**Proteome of untreated human HEK293T cells (rows 1–451 of 6317)**

HEK293T cells, a human embryonic kidney-derived line that expresses SV40 large T antigen, were grown in standard serum-containing medium without treatment. They served as the untreated control in a study of protein modification by the metabolite 2-hydroxyglutarate under hypoxia-mimicking conditions. Whole-cell lysates were digested and measured by label-free mass spectrometry.

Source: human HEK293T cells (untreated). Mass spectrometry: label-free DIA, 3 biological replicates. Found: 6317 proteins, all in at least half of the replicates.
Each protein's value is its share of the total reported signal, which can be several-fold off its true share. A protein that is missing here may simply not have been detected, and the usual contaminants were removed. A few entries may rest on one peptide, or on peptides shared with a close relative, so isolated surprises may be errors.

| Gene | Description | Abundance (%) |
| --- | --- | --- |
| H2AC6 | Histone H2A type 1-C | 1.9 |
| H2BC11 | Histone H2B type 1-J | 1.6 |
| H4C1 | Histone H4 | 1.2 |
| ACTG1 | Actin, cytoplasmic 2 | 1.2 |
| HSPA1A/HSPA1B | Heat shock 70 kDa protein 1A | 0.77 |
| HSPA8 | Heat shock cognate 71 kDa protein | 0.74 |
| PPIA | Peptidyl-prolyl cis-trans isomerase A | 0.69 |
| HSP90B1 | Endoplasmin | 0.63 |
| ACTB | Actin, cytoplasmic 1 | 0.61 |
| TUBB4B | Tubulin beta-4B chain | 0.6 |
| H1-3 | Histone H1.3 | 0.53 |
| TUBA1A | Tubulin alpha-1A chain | 0.52 |
| TRAP1 | Heat shock protein 75 kDa, mitochondrial | 0.51 |
| HNRNPC | Heterogeneous nuclear ribonucleoproteins C1/C2 | 0.48 |
| H2AC20 | Histone H2A type 2-C | 0.48 |
| MIF | Macrophage migration inhibitory factor | 0.46 |
| PRDX1 | Peroxiredoxin-1 | 0.45 |
| H3-3A | Histone H3.3 | 0.44 |
| GAPDH | Glyceraldehyde-3-phosphate dehydrogenase | 0.41 |
| PRDX4 | Peroxiredoxin-4 | 0.41 |
| GSTP1 | Glutathione S-transferase P | 0.41 |
| EIF4A1 | Eukaryotic initiation factor 4A-I | 0.39 |
| PCBP2 | Poly(rC)-binding protein 2 | 0.38 |
| EEF1A1 | Elongation factor 1-alpha 1 | 0.37 |
| HSPA1L | Heat shock 70 kDa protein 1-like | 0.34 |
| ENO1 | Alpha-enolase | 0.33 |
| CFL1 | Cofilin-1 | 0.31 |
| EEF2 | Elongation factor 2 | 0.3 |
| PKM | Pyruvate kinase PKM | 0.3 |
| RPS18 | Small ribosomal subunit protein uS13 | 0.3 |
| RPL7 | Large ribosomal subunit protein uL30 | 0.29 |
| HSPE1 | 10 kDa heat shock protein, mitochondrial | 0.29 |
| RPS25 | Small ribosomal subunit protein eS25 | 0.28 |
| HSPA5 | Endoplasmic reticulum chaperone BiP | 0.28 |
| RPL6 | Large ribosomal subunit protein eL6 | 0.27 |
| PDIA3 | Protein disulfide-isomerase A3 | 0.26 |
| HNRNPU | Heterogeneous nuclear ribonucleoprotein U | 0.26 |
| TUBB3 | Tubulin beta-3 chain | 0.25 |
| RDX | Radixin | 0.25 |
| RAN | GTP-binding nuclear protein Ran | 0.25 |
| HSP90AA1 | Heat shock protein HSP 90-alpha | 0.25 |
| EIF4A3 | Eukaryotic initiation factor 4A-III | 0.25 |
| LDHA | L-lactate dehydrogenase A chain | 0.25 |
| HSPD1 | 60 kDa heat shock protein, mitochondrial | 0.24 |
| CCT3 | T-complex protein 1 subunit gamma | 0.24 |
| PCBP4 | Poly(rC)-binding protein 4 | 0.24 |
| HSP90AB1 | Heat shock protein HSP 90-beta | 0.24 |
| RPL30 | Large ribosomal subunit protein eL30 | 0.24 |
| HSPA6 | Heat shock 70 kDa protein 6 | 0.23 |
| RPL4 | Large ribosomal subunit protein uL4 | 0.23 |
| PHB2 | Prohibitin-2 | 0.23 |
| VIM | Vimentin | 0.23 |
| PTMA | Prothymosin alpha | 0.23 |
| CLTC | Clathrin heavy chain 1 | 0.22 |
| RPS16 | Small ribosomal subunit protein uS9 | 0.22 |
| HNRNPM | Heterogeneous nuclear ribonucleoprotein M | 0.22 |
| TPI1 | Triosephosphate isomerase | 0.22 |
| RPS9 | Small ribosomal subunit protein uS4 | 0.22 |
| CCT8 | T-complex protein 1 subunit theta | 0.21 |
| EEF1G | Elongation factor 1-gamma | 0.21 |
| MDH2 | Malate dehydrogenase, mitochondrial | 0.21 |
| LDHB | L-lactate dehydrogenase B chain | 0.21 |
| ATP5F1B | ATP synthase F(1) complex subunit beta, mitochondrial | 0.21 |
| FAU | 40S ribosomal protein S30 | 0.2 |
| GBF1 | Golgi-specific brefeldin A-resistance guanine nucleotide exchange factor 1 | 0.2 |
| UBA1 | Ubiquitin-like modifier-activating enzyme 1 | 0.2 |
| RPL13 | Large ribosomal subunit protein eL13 | 0.2 |
| RPS3 | Small ribosomal subunit protein uS3 | 0.2 |
| NME1-NME2 | Nucleoside diphosphate kinase | 0.2 |
| H2BC5 | Histone H2B type 1-D | 0.2 |
| TJP3 | Tight junction protein ZO-3 | 0.19 |
| RPL22 | Large ribosomal subunit protein eL22 | 0.19 |
| RPLP0 | Large ribosomal subunit protein uL10 | 0.19 |
| RPL7A | Large ribosomal subunit protein eL8 | 0.19 |
| POTEKP | Putative beta-actin-like protein 3 | 0.19 |
| RPL5 | Large ribosomal subunit protein uL18 | 0.18 |
| RPLP1 | Large ribosomal subunit protein P1 | 0.18 |
| RPSA | Small ribosomal subunit protein uS2 | 0.18 |
| H2AZ1/H2AZ2 | Histone H2A.Z | 0.18 |
| GANAB | Neutral alpha-glucosidase AB | 0.17 |
| PLS3 | Plastin-3 | 0.17 |
| DDX39B | Spliceosome RNA helicase DDX39B | 0.17 |
| RPL27A | Large ribosomal subunit protein uL15 | 0.17 |
| PHB1 | Prohibitin 1 | 0.17 |
| TUBB4A | Tubulin beta-4A chain | 0.17 |
| HNRNPA1 | Heterogeneous nuclear ribonucleoprotein A1 | 0.17 |
| VDAC1 | Non-selective voltage-gated ion channel VDAC1 | 0.16 |
| H3C1 | Histone H3.1 | 0.16 |
| NONO | Non-POU domain-containing octamer-binding protein | 0.16 |
| XPNPEP3 | Xaa-Pro aminopeptidase 3 | 0.16 |
| TUBB | Tubulin beta chain | 0.16 |
| RPS12 | Small ribosomal subunit protein eS12 | 0.16 |
| MACROH2A1 | Core histone macro-H2A.1 | 0.16 |
| ACTBL2 | Beta-actin-like protein 2 | 0.15 |
| HNRNPK | Heterogeneous nuclear ribonucleoprotein K | 0.15 |
| CKB | Creatine kinase B-type | 0.15 |
| ATP5F1A | ATP synthase F(1) complex subunit alpha, mitochondrial | 0.15 |
| SHMT2 | Serine hydroxymethyltransferase, mitochondrial | 0.14 |
| H3C15 | Histone H3.2 | 0.14 |
| PAICS | Bifunctional phosphoribosylaminoimidazole carboxylase/phosphoribosylaminoimidazole succinocarboxamide synthetase | 0.14 |
| RPS8 | Small ribosomal subunit protein eS8 | 0.14 |
| RPL11 | Large ribosomal subunit protein uL5 | 0.14 |
| RPS4X | Small ribosomal subunit protein eS4, X isoform | 0.14 |
| LDHAL6B | L-lactate dehydrogenase A-like 6B | 0.14 |
| HSPB1 | Heat shock protein beta-1 | 0.14 |
| SRSF3 | Serine/arginine-rich splicing factor 3 | 0.14 |
| RPL12 | Large ribosomal subunit protein uL11 | 0.14 |
| YWHAZ | 14-3-3 protein zeta/delta | 0.14 |
| MDH1 | Malate dehydrogenase, cytoplasmic | 0.14 |
| VDAC2 | Non-selective voltage-gated ion channel VDAC2 | 0.14 |
| LCK | Tyrosine-protein kinase Lck | 0.14 |
| PFN1 | Profilin-1 | 0.14 |
| HMGB1 | High mobility group protein B1 | 0.14 |
| RPS23 | Small ribosomal subunit protein uS12 | 0.14 |
| CS | Citrate synthase, mitochondrial | 0.14 |
| PPIH | Peptidyl-prolyl cis-trans isomerase H | 0.14 |
| PABPC1 | Polyadenylate-binding protein 1 | 0.14 |
| TCP1 | T-complex protein 1 subunit alpha | 0.14 |
| TMSB10 | Thymosin beta-10 | 0.14 |
| HSPA9 | Stress-70 protein, mitochondrial | 0.13 |
| KRT19 | Keratin, type I cytoskeletal 19 | 0.13 |
| HNRNPH1 | Heterogeneous nuclear ribonucleoprotein H | 0.13 |
| PGK1 | Phosphoglycerate kinase 1 | 0.13 |
| HNRNPA2B1 | Heterogeneous nuclear ribonucleoproteins A2/B1 | 0.13 |
| DDX21 | Nucleolar RNA helicase 2 | 0.13 |
| PARP1 | Poly [ADP-ribose] polymerase 1 | 0.13 |
| TUBA4A | Tubulin alpha-4A chain | 0.13 |
| TRIM28 | Transcription intermediary factor 1-beta | 0.13 |
| HNRNPD | Heterogeneous nuclear ribonucleoprotein D0 | 0.13 |
| SERPINH1 | Serpin H1 | 0.13 |
| RPS13 | Small ribosomal subunit protein uS15 | 0.13 |
| HNRNPR | Heterogeneous nuclear ribonucleoprotein R | 0.13 |
| ENO3 | Beta-enolase | 0.12 |
| TUBB8 | Tubulin beta-8 chain | 0.12 |
| ACTN1 | Alpha-actinin-1 | 0.12 |
| RPS2 | Small ribosomal subunit protein uS5 | 0.12 |
| RPL23 | Large ribosomal subunit protein uL14 | 0.12 |
| RPS11 | Small ribosomal subunit protein uS17 | 0.12 |
| DDX50 | ATP-dependent RNA helicase DDX50 | 0.12 |
| RPL10 | 60S ribosomal protein L10 | 0.12 |
| KHSRP | Far upstream element-binding protein 2 | 0.12 |
| MACROH2A2 | Core histone macro-H2A.2 | 0.12 |
| PPIB | Peptidyl-prolyl cis-trans isomerase B | 0.12 |
| SLC25A5 | ADP/ATP translocase 2 | 0.12 |
| PCBP1 | Poly(rC)-binding protein 1 | 0.12 |
| RPS14 | Small ribosomal subunit protein uS11 | 0.12 |
| RPLP2 | Large ribosomal subunit protein P2 | 0.12 |
| CCT2 | T-complex protein 1 subunit beta | 0.11 |
| IGF2BP3 | Insulin-like growth factor 2 mRNA-binding protein 3 | 0.11 |
| RPS5 | Small ribosomal subunit protein uS7 | 0.11 |
| H1-4 | Histone H1.4 | 0.11 |
| H3-7 | Histone H3-7 | 0.11 |
| RPS7 | Small ribosomal subunit protein eS7 | 0.11 |
| SFPQ | Splicing factor, proline- and glutamine-rich | 0.11 |
| MCM9 | DNA helicase MCM9 | 0.11 |
| PCNA | Proliferating cell nuclear antigen | 0.11 |
| RPS3A | Small ribosomal subunit protein eS1 | 0.11 |
| APRT | Adenine phosphoribosyltransferase | 0.11 |
| RPS19 | Small ribosomal subunit protein eS19 | 0.11 |
| PRDX3 | Thioredoxin-dependent peroxide reductase, mitochondrial | 0.11 |
| RPL24 | Large ribosomal subunit protein eL24 | 0.1 |
| PHGDH | D-3-phosphoglycerate dehydrogenase | 0.1 |
| TMEM109 | Voltage-gated monoatomic cation channel TMEM109 | 0.1 |
| HNRNPDL | Heterogeneous nuclear ribonucleoprotein D-like | 0.1 |
| SNRPD3 | Small nuclear ribonucleoprotein Sm D3 | 0.1 |
| PRDX6 | Peroxiredoxin-6 | 0.1 |
| DDOST | Dolichyl-diphosphooligosaccharide--protein glycosyltransferase 48 kDa subunit | 0.1 |
| RPL26 | Large ribosomal subunit protein uL24 | 0.1 |
| HSPA2 | Heat shock-related 70 kDa protein 2 | 0.098 |
| ALDH18A1 | Delta-1-pyrroline-5-carboxylate synthase | 0.097 |
| TPM3 | Tropomyosin 3 nu | 0.097 |
| SNRPE | Small nuclear ribonucleoprotein E | 0.097 |
| CALR3 | Calreticulin-3 | 0.097 |
| SND1 | Staphylococcal nuclease domain-containing protein 1 | 0.097 |
| PDIA6 | Protein disulfide-isomerase A6 | 0.096 |
| DDX5 | Probable ATP-dependent RNA helicase DDX5 | 0.096 |
| ARID2 | AT-rich interactive domain-containing protein 2 | 0.095 |
| ILF3 | Interleukin enhancer-binding factor 3 | 0.094 |
| ANXA1 | Annexin A1 | 0.094 |
| ILF2 | Interleukin enhancer-binding factor 2 | 0.094 |
| GPI | Glucose-6-phosphate isomerase | 0.093 |
| RPL18A | Large ribosomal subunit protein eL20 | 0.093 |
| NCL | Nucleolin | 0.092 |
| RPL28 | Large ribosomal subunit protein eL28 | 0.092 |
| PDCD5 | Programmed cell death protein 5 | 0.092 |
| CCT7 | T-complex protein 1 subunit eta | 0.091 |
| MCM7 | DNA replication licensing factor MCM7 | 0.091 |
| NPM1 | Nucleophosmin | 0.091 |
| KRT8 | Keratin, type II cytoskeletal 8 | 0.089 |
| PA2G4 | Proliferation-associated protein 2G4 | 0.089 |
| RPS20 | Small ribosomal subunit protein uS10 | 0.089 |
| RPL27 | Large ribosomal subunit protein eL27 | 0.089 |
| ERP29 | Endoplasmic reticulum resident protein 29 | 0.089 |
| CALR | Calreticulin | 0.088 |
| SNRPD1 | Small nuclear ribonucleoprotein Sm D1 | 0.088 |
| G3BP1 | Ras GTPase-activating protein-binding protein 1 | 0.087 |
| EEF1D | Elongation factor 1-delta | 0.085 |
| ATP1A1 | Sodium/potassium-transporting ATPase subunit alpha-1 | 0.085 |
| RPL18 | Large ribosomal subunit protein eL18 | 0.085 |
| P4HB | Protein disulfide-isomerase | 0.085 |
| DHX9 | ATP-dependent RNA helicase A | 0.084 |
| MYL12B/MYL12A | Myosin regulatory light chain 12B | 0.084 |
| CCT4 | T-complex protein 1 subunit delta | 0.083 |
| RPL23A | Large ribosomal subunit protein uL23 | 0.083 |
| KPNA2 | Importin subunit alpha-1 | 0.083 |
| MCM5 | DNA replication licensing factor MCM5 | 0.082 |
| SLC3A2 | Amino acid transporter heavy chain SLC3A2 | 0.082 |
| AK2 | Adenylate kinase 2, mitochondrial | 0.082 |
| CALM1/CALM2/CALM3 | Calmodulin-1 | 0.08 |
| CCT5 | T-complex protein 1 subunit epsilon | 0.08 |
| EEF1B2 | Elongation factor 1-beta | 0.079 |
| POTEE | POTE ankyrin domain family member E | 0.079 |
| PHPT1 | 14 kDa phosphohistidine phosphatase | 0.078 |
| SRSF1 | Serine/arginine-rich splicing factor 1 | 0.078 |
| ATP5PO | ATP synthase peripheral stalk subunit OSCP, mitochondrial | 0.077 |
| H1-2 | Histone H1.2 | 0.077 |
| VPS13C | Intermembrane lipid transfer protein VPS13C | 0.076 |
| TBCA | Tubulin-specific chaperone A | 0.076 |
| TKT | Transketolase | 0.075 |
| RUVBL2 | RuvB-like 2 | 0.075 |
| RAB7A | Ras-related protein Rab-7a | 0.074 |
| ERH | Enhancer of rudimentary homolog | 0.073 |
| DDX3X | ATP-dependent RNA helicase DDX3X | 0.073 |
| RPL21 | Large ribosomal subunit protein eL21 | 0.073 |
| SYNCRIP | Heterogeneous nuclear ribonucleoprotein Q | 0.073 |
| SRM | Spermidine synthase | 0.073 |
| ALDOA | Fructose-bisphosphate aldolase A | 0.072 |
| MYH9 | Myosin-9 | 0.071 |
| NSUN2 | RNA cytosine C(5)-methyltransferase NSUN2 | 0.071 |
| POTEJ | POTE ankyrin domain family member J | 0.071 |
| ATP5MG | ATP synthase F(0) complex subunit g, mitochondrial | 0.07 |
| SNRPB/SNRPN | Small nuclear ribonucleoprotein-associated proteins B and B' | 0.07 |
| PRDX2 | Peroxiredoxin-2 | 0.07 |
| CTSD | Cathepsin D | 0.07 |
| YWHAE | 14-3-3 protein epsilon | 0.069 |
| YWHAB | 14-3-3 protein beta/alpha | 0.068 |
| TALDO1 | Transaldolase | 0.067 |
| NPM3 | Nucleoplasmin-3 | 0.067 |
| RACK1 | Small ribosomal subunit protein RACK1 | 0.067 |
| KRT18 | Keratin, type I cytoskeletal 18 | 0.067 |
| PROC | Vitamin K-dependent protein C | 0.066 |
| IARS1 | Isoleucine--tRNA ligase, cytoplasmic | 0.066 |
| DSTN | Destrin | 0.066 |
| SARNP | SAP domain-containing ribonucleoprotein | 0.066 |
| TAGLN2 | Transgelin-2 | 0.065 |
| U2AF1 | Splicing factor U2AF 35 kDa subunit | 0.065 |
| EIF4H | Eukaryotic translation initiation factor 4H | 0.064 |
| PRPS1 | Ribose-phosphate pyrophosphokinase 1 | 0.064 |
| RPS21 | Small ribosomal subunit protein eS21 | 0.064 |
| EIF3A | Eukaryotic translation initiation factor 3 subunit A | 0.063 |
| RPS10 | Small ribosomal subunit protein eS10 | 0.063 |
| DDT | D-dopachrome decarboxylase | 0.063 |
| TFRC | Transferrin receptor protein 1 | 0.063 |
| H2AX | Histone H2AX | 0.062 |
| PDIA4 | Protein disulfide-isomerase A4 | 0.062 |
| PTBP1 | Polypyrimidine tract-binding protein 1 | 0.062 |
| XRCC5 | X-ray repair cross-complementing protein 5 | 0.062 |
| EIF5A | Eukaryotic translation initiation factor 5A-1 | 0.061 |
| RPL36 | Large ribosomal subunit protein eL36 | 0.061 |
| TUBB2A | Tubulin beta-2A chain | 0.061 |
| PGAM1 | Phosphoglycerate mutase 1 | 0.061 |
| KPNB1 | Importin subunit beta-1 | 0.061 |
| PTGES3 | Prostaglandin E synthase 3 | 0.06 |
| ATIC | Bifunctional purine biosynthesis protein ATIC | 0.06 |
| RBM3 | RNA-binding protein 3 | 0.06 |
| PSMD11 | 26S proteasome non-ATPase regulatory subunit 11 | 0.06 |
| YWHAQ | 14-3-3 protein theta | 0.06 |
| FKBP4 | Peptidyl-prolyl cis-trans isomerase FKBP4 | 0.06 |
| RPL32 | Large ribosomal subunit protein eL32 | 0.059 |
| LRPPRC | Leucine-rich PPR motif-containing protein, mitochondrial | 0.059 |
| PRPF19 | Pre-mRNA-processing factor 19 | 0.059 |
| SRSF9 | Serine/arginine-rich splicing factor 9 | 0.059 |
| RCC2 | Protein RCC2 | 0.059 |
| NDUFA13 | NADH dehydrogenase [ubiquinone] 1 alpha subcomplex subunit 13 | 0.058 |
| PRDX5 | Peroxiredoxin-5, mitochondrial | 0.058 |
| AHCY | Adenosylhomocysteinase | 0.058 |
| ANXA2 | Annexin A2 | 0.058 |
| MTCH2 | Mitochondrial carrier homolog 2 | 0.058 |
| MDN1 | Midasin | 0.057 |
| SMURF2 | E3 ubiquitin-protein ligase SMURF2 | 0.057 |
| MRPL38 | Large ribosomal subunit protein mL38 | 0.057 |
| TMPO | Lamina-associated polypeptide 2, isoforms beta/gamma | 0.057 |
| GDI2 | Rab GDP dissociation inhibitor beta | 0.057 |
| DNAH7 | Dynein axonemal heavy chain 7 | 0.057 |
| PPA1 | Inorganic pyrophosphatase | 0.056 |
| RPS6 | Small ribosomal subunit protein eS6 | 0.056 |
| RPL13A | Large ribosomal subunit protein uL13 | 0.056 |
| RPS17 | Small ribosomal subunit protein eS17 | 0.056 |
| HSPH1 | Heat shock protein 105 kDa | 0.056 |
| OAT | Ornithine aminotransferase, mitochondrial | 0.056 |
| VAT1 | Synaptic vesicle membrane protein VAT-1 homolog | 0.055 |
| PSMA1 | Proteasome subunit alpha type-1 | 0.054 |
| HSPA4 | Heat shock 70 kDa protein 4 | 0.054 |
| VCP | Transitional endoplasmic reticulum ATPase | 0.054 |
| FSCN1 | Fascin | 0.054 |
| PDLIM1 | PDZ and LIM domain protein 1 | 0.054 |
| EIF3B | Eukaryotic translation initiation factor 3 subunit B | 0.054 |
| SF3B3 | Splicing factor 3B subunit 3 | 0.054 |
| LRRC59 | Leucine-rich repeat-containing protein 59 | 0.053 |
| STIP1 | Stress-induced-phosphoprotein 1 | 0.053 |
| PGRMC2 | Membrane-associated progesterone receptor component 2 | 0.053 |
| RPS27L | Ribosomal protein eS27-like | 0.053 |
| PPP2R1A | Serine/threonine-protein phosphatase 2A 65 kDa regulatory subunit A alpha isoform | 0.053 |
| ESD | S-formylglutathione hydrolase | 0.053 |
| RPL15 | Large ribosomal subunit protein eL15 | 0.053 |
| PRKCSH | Glucosidase 2 subunit beta | 0.053 |
| RPL14 | Large ribosomal subunit protein eL14 | 0.053 |
| RPL8 | Large ribosomal subunit protein uL2 | 0.053 |
| RPL35A | Large ribosomal subunit protein eL33 | 0.053 |
| HMGB2 | High mobility group protein B2 | 0.053 |
| RARS1 | Arginine--tRNA ligase, cytoplasmic | 0.053 |
| CNPY2 | Protein canopy homolog 2 | 0.052 |
| COPA | Coatomer subunit alpha | 0.052 |
| CLNS1A | Methylosome subunit pICln | 0.052 |
| ATOSA | Atos homolog protein A | 0.052 |
| CANX | Calnexin | 0.052 |
| TXN | Thioredoxin | 0.052 |
| RPL3 | Large ribosomal subunit protein uL3 | 0.052 |
| MTHFD1 | C-1-tetrahydrofolate synthase, cytoplasmic | 0.052 |
| IMPDH2 | Inosine-5'-monophosphate dehydrogenase 2 | 0.052 |
| CAPZB | F-actin-capping protein subunit beta | 0.052 |
| CAPZA2 | F-actin-capping protein subunit alpha-2 | 0.052 |
| HNRNPF | Heterogeneous nuclear ribonucleoprotein F | 0.051 |
| XRCC6 | X-ray repair cross-complementing protein 6 | 0.051 |
| HPRT1 | Hypoxanthine-guanine phosphoribosyltransferase | 0.051 |
| EIF3F | Eukaryotic translation initiation factor 3 subunit F | 0.051 |
| NOP2 | 28S rRNA (cytosine(4447)-C(5))-methyltransferase | 0.051 |
| PYCR2 | Pyrroline-5-carboxylate reductase 2 | 0.051 |
| PABPC4 | Polyadenylate-binding protein 4 | 0.051 |
| TUBA1C | Tubulin alpha-1C chain | 0.051 |
| CCT6A | T-complex protein 1 subunit zeta | 0.05 |
| PSME3 | Proteasome activator complex subunit 3 | 0.05 |
| API5 | Apoptosis inhibitor 5 | 0.05 |
| PRKDC | DNA-dependent protein kinase catalytic subunit | 0.05 |
| HSP90AB2P | Putative heat shock protein HSP 90-beta 2 | 0.05 |
| GNAS | Guanine nucleotide-binding protein G(s) subunit alpha isoforms short | 0.05 |
| RAB11B | Ras-related protein Rab-11B | 0.05 |
| ACOT9 | Acyl-coenzyme A thioesterase 9, mitochondrial | 0.05 |
| PGRMC1 | Membrane-associated progesterone receptor component 1 | 0.05 |
| CSE1L | Exportin-2 | 0.05 |
| TXNL1 | Thioredoxin-like protein 1 | 0.05 |
| SCP2 | Sterol carrier protein 2 | 0.049 |
| KIF5B | Kinesin-1 heavy chain | 0.049 |
| WDR1 | WD repeat-containing protein 1 | 0.049 |
| CLIC1 | Chloride intracellular channel protein 1 | 0.049 |
| HNRNPL | Heterogeneous nuclear ribonucleoprotein L | 0.049 |
| GART | Trifunctional purine biosynthetic protein adenosine-3 | 0.049 |
| RBBP4 | Histone-binding protein RBBP4 | 0.049 |
| FASN | Fatty acid synthase | 0.049 |
| MIA2 | Melanoma inhibitory activity protein 2 | 0.049 |
| NAP1L1 | Nucleosome assembly protein 1-like 1 | 0.049 |
| EML4 | Echinoderm microtubule-associated protein-like 4 | 0.048 |
| B4DLN1 | cDNA FLJ60124, highly similar to Mitochondrial dicarboxylate carrier | 0.048 |
| UBE2I | SUMO-conjugating enzyme UBC9 | 0.048 |
| MCM3 | DNA replication licensing factor MCM3 | 0.047 |
| DDX1 | ATP-dependent RNA helicase DDX1 | 0.047 |
| ATP5ME | ATP synthase F(0) complex subunit e, mitochondrial | 0.047 |
| MATR3 | Matrin-3 | 0.047 |
| BAX | Apoptosis regulator BAX | 0.047 |
| DLD | Dihydrolipoyl dehydrogenase, mitochondrial | 0.047 |
| SNRPD2 | Small nuclear ribonucleoprotein Sm D2 | 0.047 |
| FLNA | Filamin-A | 0.047 |
| CELF1 | CUG triplet repeat, RNA binding protein 1, isoform CRA_c | 0.047 |
| MAT2A | S-adenosylmethionine synthase isoform type-2 | 0.047 |
| GLO1 | Lactoylglutathione lyase | 0.047 |
| RPL34 | Large ribosomal subunit protein eL34 | 0.047 |
| ARHGDIA | Rho GDP-dissociation inhibitor 1 | 0.046 |
| EPRS1 | Bifunctional glutamate/proline--tRNA ligase | 0.046 |
| MCM6 | DNA replication licensing factor MCM6 | 0.046 |
| DDX6 | Probable ATP-dependent RNA helicase DDX6 | 0.046 |
| JPT2 | Jupiter microtubule associated homolog 2 | 0.046 |
| CUTA | Protein CutA | 0.046 |
| U2AF2 | Splicing factor U2AF 65 kDa subunit | 0.046 |
| RPS15A | Small ribosomal subunit protein uS8 | 0.046 |
| PSMA6 | Proteasome subunit alpha type-6 | 0.046 |
| SSRP1 | FACT complex subunit SSRP1 | 0.045 |
| DLG1 | Disks large homolog 1 | 0.045 |
| COPZ1 | Coatomer subunit zeta-1 | 0.045 |
| SNU13 | NHP2-like protein 1 | 0.045 |
| ACLY | ATP-citrate synthase | 0.044 |
| EIF6 | Eukaryotic translation initiation factor 6 | 0.044 |
| RALY | RNA-binding protein Raly | 0.044 |
| ALYREF | THO complex subunit 4 | 0.044 |
| MCM4 | DNA replication licensing factor MCM4 | 0.044 |
| PPIP5K2 | Inositol hexakisphosphate and diphosphoinositol-pentakisphosphate kinase 2 | 0.043 |
| NARS1 | Asparagine--tRNA ligase, cytoplasmic | 0.043 |
| GSTO1 | Glutathione S-transferase omega-1 | 0.043 |
| ARCN1 | Coatomer subunit delta | 0.043 |
| RHOA | Transforming protein RhoA | 0.043 |
| RPL10A | Large ribosomal subunit protein uL1 | 0.043 |
| PSMB6 | Proteasome subunit beta type-6 | 0.043 |
| ANP32A | Acidic leucine-rich nuclear phosphoprotein 32 family member A | 0.042 |
| MYL6 | Myosin light polypeptide 6 | 0.042 |
| SNRPF | Small nuclear ribonucleoprotein F | 0.042 |
| HADH | Hydroxyacyl-coenzyme A dehydrogenase, mitochondrial | 0.042 |
| SUMO2 | Small ubiquitin-related modifier 2 | 0.042 |
| DCTPP1 | dCTP pyrophosphatase 1 | 0.042 |
| HNRNPAB | Heterogeneous nuclear ribonucleoprotein A/B | 0.042 |
| RPL29 | Large ribosomal subunit protein eL29 | 0.041 |
| ARSL | Arylsulfatase L | 0.041 |
| MCM2 | DNA replication licensing factor MCM2 | 0.041 |
| QARS1 | Glutamine--tRNA ligase | 0.041 |
| CACYBP | Calcyclin-binding protein | 0.041 |
| TRMT112 | Multifunctional methyltransferase subunit TRM112-like protein | 0.041 |
| OLA1 | Obg-like ATPase 1 | 0.041 |
| VCL | Vinculin | 0.041 |
| UPF1 | Regulator of nonsense transcripts 1 | 0.041 |
| TARDBP | TAR DNA-binding protein 43 | 0.041 |
| NUTF2 | Nuclear transport factor 2 | 0.041 |
| PGLS | 6-phosphogluconolactonase | 0.041 |
| CAD | Multifunctional protein CAD | 0.04 |
| COX6B1 | Cytochrome c oxidase subunit 6B1 | 0.04 |
| PARK7 | Parkinson disease protein 7 | 0.04 |
| DEK | Protein DEK | 0.04 |
| ATP6V1B2 | V-type proton ATPase subunit B, brain isoform | 0.04 |
| RSL1D1 | Ribosomal L1 domain-containing protein 1 | 0.04 |
| TOMM20 | Mitochondrial import receptor subunit TOM20 homolog | 0.04 |
| SRSF4 | Serine/arginine-rich splicing factor 4 | 0.039 |
| SLIRP | SRA stem-loop-interacting RNA-binding protein, mitochondrial | 0.039 |
| RPL38 | Large ribosomal subunit protein eL38 | 0.039 |
| EFTUD2 | 116 kDa U5 small nuclear ribonucleoprotein component | 0.039 |
| CLGN | Calmegin | 0.039 |
| CAPRIN1 | Caprin-1 | 0.039 |
| NDUFS8 | NADH dehydrogenase [ubiquinone] iron-sulfur protein 8, mitochondrial | 0.039 |
| PSMA3 | Proteasome subunit alpha type-3 | 0.039 |
| ETFB | Electron transfer flavoprotein subunit beta | 0.039 |
| RUVBL1 | RuvB-like 1 | 0.039 |
| MYDGF | Myeloid-derived growth factor | 0.039 |
| HNRNPH3 | Heterogeneous nuclear ribonucleoprotein H3 | 0.039 |
| DCTN1 | Dynactin subunit 1 | 0.039 |
| EIF2S3 | Eukaryotic translation initiation factor 2 subunit 3 | 0.039 |
| SLC25A3 | Solute carrier family 25 member 3 | 0.039 |
| EZR | Ezrin | 0.038 |
| CHD4 | Chromodomain-helicase-DNA-binding protein 4 | 0.038 |
| RPL17 | Large ribosomal subunit protein uL22 | 0.038 |
| SRRM2 | Serine/arginine repetitive matrix protein 2 | 0.038 |
| SF3B2 | Splicing factor 3B subunit 2 | 0.038 |
| ATAD3A | ATPase family AAA domain-containing protein 3A | 0.038 |
| VTA1 | Vacuolar protein sorting-associated protein VTA1 homolog | 0.038 |
| TPM4 | Tropomyosin alpha-4 chain | 0.038 |
| LMNA | Prelamin-A/C | 0.038 |
| RAB10 | Ras-related protein Rab-10 | 0.038 |
| IPO5 | Importin-5 | 0.037 |
| FLNC | Filamin-C | 0.037 |
| RRM1 | Ribonucleoside-diphosphate reductase large subunit | 0.037 |
| AP2M1 | AP-2 complex subunit mu | 0.037 |
| SLC25A6 | ADP/ATP translocase 3 | 0.037 |
| BUB3 | Mitotic checkpoint protein BUB3 | 0.037 |
| RPL19 | Large ribosomal subunit protein eL19 | 0.037 |
| RANBP1 | Ran-specific GTPase-activating protein | 0.037 |
| ETFA | Electron transfer flavoprotein subunit alpha, mitochondrial | 0.037 |

Histones, actins, tubulins, chaperones such as HSPA8 and HSP90B1, and glycolytic enzymes make up the most abundant proteins, as expected for a fast-growing cultured line.